**hemE (Uroporphyrinogen decarboxylase), Proteus mirabilis [B4EYT8]**

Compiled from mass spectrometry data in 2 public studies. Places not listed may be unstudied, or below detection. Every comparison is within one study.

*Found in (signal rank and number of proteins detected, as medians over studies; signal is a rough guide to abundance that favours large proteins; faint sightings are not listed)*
• cultured cells [#480 of 1700 (1 study)]
• biofilm (Proteus mirabilis with Escherichia coli) [#1100 of 5300 (1 study)]
• biofilm (Proteus mirabilis with Escherichia coli with Enterococcus faecalis) [#1100 of 5700 (1 study)]
• biofilm (Proteus mirabilis with Enterococcus faecalis) [#1200 of 5000 (1 study)]